Title: Dnah2 (Dynein axonemal heavy chain 2), Rattus norvegicus [A0A0G2JYL5]

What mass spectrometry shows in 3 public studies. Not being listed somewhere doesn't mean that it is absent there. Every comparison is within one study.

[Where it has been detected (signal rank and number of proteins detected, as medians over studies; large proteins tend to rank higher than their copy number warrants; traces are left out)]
- plantaris muscle: rank 540 of 1100 (1 study)
- spermatocytes: rank 1600 of 4300 (1 study)
- spermatids: rank 1600 of 4200 (1 study)

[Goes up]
- NHE6 knockout vs wild type — hippocampus of 8.5-month-old male rats — 1.4-fold (n=7)